== Tryptophan synthase beta chain-like PALP domain-containing protein (LOC100815229) in Glycine max [A0A0R0K188] ==

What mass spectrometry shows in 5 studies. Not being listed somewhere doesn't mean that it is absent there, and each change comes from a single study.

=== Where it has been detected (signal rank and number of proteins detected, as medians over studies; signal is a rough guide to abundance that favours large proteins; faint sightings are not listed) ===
- alternative protein food; rank 1000 of 4300 (1 study)
- root; rank 1500 of 5500 (1 study)
- leaf; rank 1800 of 7200 (1 study)
- tofu; rank 900 of 1300 (1 study)
- radicle; rank 1600 of 3100 (1 study)